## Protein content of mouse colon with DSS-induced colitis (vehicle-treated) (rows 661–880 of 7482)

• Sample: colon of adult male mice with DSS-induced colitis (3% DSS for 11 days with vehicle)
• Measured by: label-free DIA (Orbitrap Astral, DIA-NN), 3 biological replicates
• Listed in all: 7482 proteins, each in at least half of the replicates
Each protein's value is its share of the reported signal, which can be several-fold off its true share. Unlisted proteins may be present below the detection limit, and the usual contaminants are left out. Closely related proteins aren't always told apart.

gene name	name	amount (%)	detected in
Utrn	Utrophin	0.023	3/3
Park7	Parkinson disease protein 7 homolog	0.023	3/3
Ppp2cb	Serine/threonine-protein phosphatase 2A catalytic subunit beta isoform	0.023	3/3
Rsu1	Ras suppressor protein 1	0.023	3/3
Atp6v1a	V-type proton ATPase catalytic subunit A	0.023	3/3
Vars1	Valine--tRNA ligase	0.023	3/3
Nars1	Asparagine--tRNA ligase, cytoplasmic	0.023	3/3
Dynll1	Dynein light chain 1, cytoplasmic	0.023	3/3
Hnrnpm	Heterogeneous nuclear ribonucleoprotein M	0.023	3/3
Cbx1	Chromobox protein homolog 1	0.023	3/3
Ugt2b1	UDP-glucuronosyltransferase	0.023	3/3
Flot1	Flotillin-1	0.023	3/3
Ctnnd1	Catenin delta-1	0.023	3/3
S100a4	Protein S100-A4	0.023	3/3
Vars2	Valine--tRNA ligase, mitochondrial	0.023	3/3
Eps15l1	Epidermal growth factor receptor substrate 15-like 1	0.023	3/3
Rbbp7	Histone-binding protein RBBP7	0.023	3/3
Samhd1	Deoxynucleoside triphosphate triphosphohydrolase SAMHD1	0.023	3/3
Psma3	Proteasome subunit alpha type-3	0.023	3/3
Snd1	Staphylococcal nuclease domain-containing protein 1	0.023	3/3
Gspt1	Eukaryotic peptide chain release factor GTP-binding subunit ERF3A	0.023	3/3
Scp2	Sterol carrier protein 2	0.023	3/3
Psmd2	26S proteasome non-ATPase regulatory subunit 2	0.022	3/3
Dpysl3	Dihydropyrimidinase-like 3	0.022	3/3
Atp2a2	Sarcoplasmic/endoplasmic reticulum calcium ATPase 2	0.022	3/3
Synm	Synemin	0.022	3/3
Hdlbp	Vigilin	0.022	3/3
Kpnb1	Importin subunit beta-1	0.022	3/3
Slmap	Sarcolemmal membrane-associated protein	0.022	3/3
Pbxip1	Pre-B-cell leukemia transcription factor-interacting protein 1	0.022	3/3
Fau	Ubiquitin-like FUBI-ribosomal protein eS30 fusion protein	0.022	3/3
Igtp	Immunity-related GTPase family M protein 3	0.022	3/3
Phb2	Prohibitin-2	0.022	3/3
Mgat4c	Alpha-1,3-mannosyl-glycoprotein 4-beta-N-acetylglucosaminyltransferase C	0.022	3/3
Rtcb	RNA-splicing ligase RtcB homolog	0.022	3/3
Nid1	Nidogen-1	0.022	3/3
Macroh2a1	Core histone macro-H2A.1	0.022	3/3
H1-1	Histone H1.1	0.022	3/3
Rps23	Small ribosomal subunit protein uS12	0.022	3/3
Erap1	Endoplasmic reticulum aminopeptidase 1	0.022	3/3
Cd63	CD63 antigen	0.022	3/3
Rpl10	Large ribosomal subunit protein uL16	0.022	3/3
Fasn	Fatty acid synthase	0.022	3/3
Orm1	Alpha-1-acid glycoprotein 1	0.022	3/3
Tmem109	Voltage-gated monoatomic cation channel TMEM109	0.022	3/3
Ogdh	2-oxoglutarate dehydrogenase complex component E1	0.022	3/3
Dmbt1	Scavenger receptor cysteine-rich domain-containing protein DMBT1	0.022	3/3
Lamp1	Lysosome-associated membrane glycoprotein 1	0.022	3/3
Mapk14	Mitogen-activated protein kinase 14	0.022	3/3
Smtn	Smoothelin	0.022	3/3
Oat	Ornithine aminotransferase, mitochondrial	0.022	3/3
Ddx3y	ATP-dependent RNA helicase DDX3Y	0.022	3/3
Abracl	Costars family protein ABRACL	0.022	3/3
Postn	Periostin	0.022	3/3
Ass1	Argininosuccinate synthase	0.022	3/3
Esd	S-formylglutathione hydrolase	0.021	3/3
Camp	Cathelicidin antimicrobial peptide	0.021	3/3
G6pdx	Glucose-6-phosphate 1-dehydrogenase X	0.021	3/3
Ifitm3	Interferon-induced transmembrane protein 3	0.021	3/3
Cyb5b	Cytochrome b5 type B	0.021	3/3
Itsn1	Intersectin-1	0.021	3/3
Eif4h	Eukaryotic translation initiation factor 4H	0.021	3/3
Ptpn6	Tyrosine-protein phosphatase non-receptor type 6	0.021	3/3
Hspg2	Perlecan (heparan sulfate proteoglycan 2)	0.021	3/3
Acads	Short-chain specific acyl-CoA dehydrogenase, mitochondrial	0.021	3/3
Ogn	Mimecan	0.021	3/3
Pygb	Glycogen phosphorylase, brain form	0.021	3/3
Ehd1	EH domain-containing protein 1	0.021	3/3
Sec61a1	Protein transport protein Sec61 subunit alpha isoform 1	0.021	3/3
Hk1	Hexokinase-1	0.021	3/3
Aoc3	Amine oxidase [copper-containing] 3	0.021	3/3
Ppp1r7	Protein phosphatase 1 regulatory subunit 7	0.021	3/3
Steap4	Metalloreductase STEAP4	0.021	3/3
Myh14	Myosin-14	0.021	3/3
Anp32e	Acidic leucine-rich nuclear phosphoprotein 32 family member E	0.021	3/3
Nsun2	RNA cytosine C(5)-methyltransferase NSUN2	0.021	3/3
Vasp	Vasodilator-stimulated phosphoprotein	0.021	3/3
Eif1	Eukaryotic translation initiation factor 1	0.021	3/3
Dad1	Dolichyl-diphosphooligosaccharide--protein glycosyltransferase subunit DAD1	0.021	3/3
Acaa2	3-ketoacyl-CoA thiolase, mitochondrial	0.021	3/3
Sar1a	Small COPII coat GTPase SAR1A	0.021	3/3
Tubb2a	Tubulin beta-2A chain	0.021	3/3
Apoa2	Apolipoprotein A-II	0.021	3/3
Actr1a	Alpha-centractin	0.021	3/3
Suclg1	Succinate--CoA ligase [ADP/GDP-forming] subunit alpha, mitochondrial	0.021	3/3
Hars1	Histidine--tRNA ligase, cytoplasmic	0.021	3/3
Mogs	Mannosyl-oligosaccharide glucosidase	0.021	3/3
Acot7	Cytosolic acyl coenzyme A thioester hydrolase	0.021	3/3
Dop1b	Protein DOP1B	0.02	3/3
Arcn1	Coatomer subunit delta	0.02	3/3
Ndufs4	NADH dehydrogenase [ubiquinone] iron-sulfur protein 4, mitochondrial	0.02	3/3
Atp13a1	Endoplasmic reticulum transmembrane helix translocase	0.02	3/3
Septin8	Septin-8	0.02	3/3
Myof	Myoferlin	0.02	3/3
Caprin1	Caprin-1	0.02	3/3
Txnl1	Thioredoxin-like protein 1	0.02	3/3
Anp32a	Acidic leucine-rich nuclear phosphoprotein 32 family member A	0.02	3/3
Klc1	Kinesin light chain	0.02	3/3
Clint1	Clathrin interactor 1	0.02	3/3
Nap1l1	Nucleosome assembly protein 1-like 1	0.02	3/3
Clta	Clathrin light chain	0.02	3/3
Itpk1	Inositol-tetrakisphosphate 1-kinase	0.02	3/3
Psmc2	26S proteasome regulatory subunit 7	0.02	3/3
Jchain	Immunoglobulin J chain	0.02	3/3
Ssr3	Translocon-associated protein subunit gamma	0.02	3/3
Reg3g	Regenerating islet-derived protein 3-gamma	0.02	2/3
Rab2a	Ras-related protein Rab-2A	0.02	3/3
Rab10	Ras-related protein Rab-10	0.02	3/3
S100a14	Protein S100-A14	0.02	3/3
Acsf2	Medium-chain acyl-CoA ligase ACSF2, mitochondrial	0.02	3/3
Psmd13	26S proteasome non-ATPase regulatory subunit 13	0.02	3/3
Fdps	Farnesyl pyrophosphate synthase	0.02	3/3
Lasp1	LIM and SH3 domain protein 1	0.02	3/3
Pgrmc1	Membrane-associated progesterone receptor component 1	0.02	3/3
Ranbp1	Ran-specific GTPase-activating protein	0.02	3/3
Ctrb1	Chymotrypsinogen B	0.02	2/3
Hspa4	Heat shock 70 kDa protein 4	0.02	3/3
Copb2	Coatomer subunit beta'	0.02	3/3
Pdhb	Pyruvate dehydrogenase E1 component subunit beta, mitochondrial	0.02	3/3
Iigp1	Interferon-inducible GTPase 1	0.02	3/3
Cd38	ADP-ribosyl cyclase/cyclic ADP-ribose hydrolase 1	0.02	3/3
Chmp4b	Charged multivesicular body protein 4b	0.02	3/3
Tcp1	T-complex protein 1 subunit alpha	0.02	3/3
Tardbp	TAR DNA-binding protein 43	0.02	3/3
Akap11	A kinase (PRKA) anchor protein 11	0.02	3/3
Gpx2	Glutathione peroxidase	0.02	3/3
Cavin3	Caveolae-associated protein 3	0.019	3/3
Psma4	Proteasome subunit alpha type-4	0.019	3/3
Ube2d3	Ubiquitin-conjugating enzyme E2 D3	0.019	3/3
Fkbp4	Peptidyl-prolyl cis-trans isomerase FKBP4	0.019	3/3
Uqcr10	Cytochrome b-c1 complex subunit 9	0.019	3/3
Eif4g3	Eukaryotic translation initiation factor 4 gamma, 3	0.019	3/3
Alyref	THO complex subunit 4	0.019	3/3
Sec24d	SEC24 homolog D, COPII coat complex component	0.019	3/3
Capns1	Calpain small subunit 1	0.019	3/3
Rps6ka1	non-specific serine/threonine protein kinase	0.019	3/3
Skp1	S-phase kinase-associated protein 1	0.019	3/3
Edem3	ER degradation-enhancing alpha-mannosidase-like protein 3	0.019	3/3
Pls1	Plastin-1	0.019	3/3
Mfsd6	Major facilitator superfamily domain containing 6	0.019	3/3
Golga4	Golgin subfamily A member 4	0.019	3/3
Aacs	Acetoacetyl-CoA synthetase	0.019	3/3
Ndufb4	NADH dehydrogenase [ubiquinone] 1 beta subcomplex subunit 4	0.019	3/3
Ostf1	Osteoclast-stimulating factor 1	0.019	3/3
Sec31a	Protein transport protein Sec31A	0.019	3/3
Sepsecs	O-phosphoseryl-tRNA(Sec) selenium transferase	0.019	3/3
Psmc1	26S proteasome regulatory subunit 4	0.019	3/3
Prep	Prolyl endopeptidase	0.019	3/3
Gbp9	Guanylate-binding protein 9	0.019	3/3
G3bp1	Ras GTPase-activating protein-binding protein 1	0.019	3/3
Hprt1	Hypoxanthine-guanine phosphoribosyltransferase	0.019	3/3
Banf1	Barrier-to-autointegration factor	0.019	3/3
Pon3	Serum paraoxonase/lactonase 3	0.019	3/3
Ddah1	N(G),N(G)-dimethylarginine dimethylaminohydrolase 1	0.019	3/3
Tfrc	Transferrin receptor protein 1	0.018	3/3
Smarcc2	SWI/SNF related, matrix associated, actin dependent regulator of chromatin, subfamily c, member 2	0.018	3/3
Supt16	FACT complex subunit	0.018	3/3
Pigr	Polymeric immunoglobulin receptor	0.018	3/3
Vwa8	von Willebrand factor A domain-containing protein 8	0.018	3/3
Sorbs1	Sorbin and SH3 domain containing 1	0.018	3/3
Fkbp2	Peptidyl-prolyl cis-trans isomerase FKBP2	0.018	3/3
Lrg1	Leucine-rich HEV glycoprotein	0.018	3/3
B3gnt7	UDP-GlcNAc:betaGal beta-1,3-N-acetylglucosaminyltransferase 7	0.018	3/3
Nid2	Nidogen-2	0.018	3/3
Ctnnb1	Catenin beta-1	0.018	3/3
Pabpc4	Polyadenylate-binding protein	0.018	3/3
Eif2b2	Translation initiation factor eIF2B subunit beta	0.018	3/3
Pafah1b3	Platelet-activating factor acetylhydrolase IB subunit alpha1	0.018	3/3
Ugdh	UDP-glucose 6-dehydrogenase	0.018	3/3
Gss	Glutathione synthetase	0.018	3/3
Gsr	Glutathione reductase, mitochondrial	0.018	3/3
Elavl1	ELAV-like protein 1	0.018	3/3
M6pr	Cation-dependent mannose-6-phosphate receptor	0.018	3/3
Carhsp1	Calcium-regulated heat stable protein 1	0.018	3/3
Bloc1s4	Biogenesis of lysosome-related organelles complex 1 subunit 4	0.018	3/3
Ak3	GTP:AMP phosphotransferase AK3, mitochondrial	0.018	3/3
Rbmx	RNA-binding motif protein, X chromosome	0.018	3/3
Nt5c	5'(3')-deoxyribonucleotidase, cytosolic type	0.018	3/3
Stt3a	Dolichyl-diphosphooligosaccharide--protein glycosyltransferase subunit STT3A	0.018	3/3
Rps15	Small ribosomal subunit protein uS19	0.018	3/3
Ighg2c	Immunoglobulin heavy constant gamma 2C	0.018	3/3
Rab14	Ras-related protein Rab-14	0.018	3/3
Immt	MICOS complex subunit Mic60	0.018	3/3
Api5	Apoptosis inhibitor 5	0.018	3/3
Eif3c	Eukaryotic translation initiation factor 3 subunit C	0.018	3/3
Syncrip	Synaptotagmin binding, cytoplasmic RNA interacting protein	0.018	3/3
H2-Ab1	H-2 class II histocompatibility antigen, A beta chain	0.018	3/3
Eif2s3x	Eukaryotic translation initiation factor 2 subunit 3, X-linked	0.017	3/3
Cgn	Cingulin	0.017	3/3
Copb1	Coatomer subunit beta	0.017	3/3
Sub1	Activated RNA polymerase II transcriptional coactivator p15	0.017	3/3
Spcs2	Signal peptidase complex subunit 2	0.017	3/3
Extl2	Exostosin-like 2	0.017	3/3
Pik3c2a	Phosphatidylinositol 4-phosphate 3-kinase C2 domain-containing subunit alpha	0.017	3/3
Coro1b	Coronin-1B	0.017	3/3
Trim28	Transcription intermediary factor 1-beta	0.017	3/3
Ndufs3	NADH dehydrogenase [ubiquinone] iron-sulfur protein 3, mitochondrial	0.017	3/3
Snx1	Sorting nexin-1	0.017	3/3
Niban1	Protein Niban 1	0.017	3/3
Clca1	Calcium-activated chloride channel regulator 1	0.017	3/3
Ints3	Integrator complex subunit 3	0.017	3/3
Nutf2	Nuclear transport factor 2	0.017	3/3
Bcap31	B-cell receptor-associated protein 31	0.017	3/3
Parva	Alpha-parvin	0.017	3/3
Erp44	Endoplasmic reticulum resident protein 44	0.017	3/3
H2-Aa	H-2 class II histocompatibility antigen, A-B alpha chain	0.017	3/3
Tapbp	Tapasin	0.017	3/3
Eif3d	Eukaryotic translation initiation factor 3 subunit D	0.017	3/3
Sars1	Serine--tRNA ligase, cytoplasmic	0.017	3/3
Myo1c	Unconventional myosin-Ic	0.017	3/3
H2-T3	H-2 class I histocompatibility antigen, TLA(B) alpha chain	0.017	3/3
Aimp1	Aminoacyl tRNA synthase complex-interacting multifunctional protein 1	0.017	3/3
Lcn2	Neutrophil gelatinase-associated lipocalin	0.017	3/3
Cops7b	COP9 signalosome complex subunit 7b	0.017	3/3
Pdha1	Pyruvate dehydrogenase E1 component subunit alpha, somatic form, mitochondrial	0.017	3/3
Numa1	Nuclear mitotic apparatus protein 1	0.017	3/3
Ilk	Scaffold protein ILK	0.017	3/3
Eppk1	Epiplakin	0.017	3/3
Huwe1	E3 ubiquitin-protein ligase HUWE1	0.017	3/3
Cd44	CD44 antigen	0.017	3/3